**cyp41 (41 kDa peptidyl-prolyl cis-trans isomerase) in Neurospora crassa [Q9P3X9]**

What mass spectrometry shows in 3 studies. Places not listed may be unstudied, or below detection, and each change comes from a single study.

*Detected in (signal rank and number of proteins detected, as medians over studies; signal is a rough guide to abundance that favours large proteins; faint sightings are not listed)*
- mycelium  #510 of 3600 (1 study)
- conidia  #670 of 3600 (1 study)
- cultured cells  #760 of 3200 (2 studies, 680 to 840)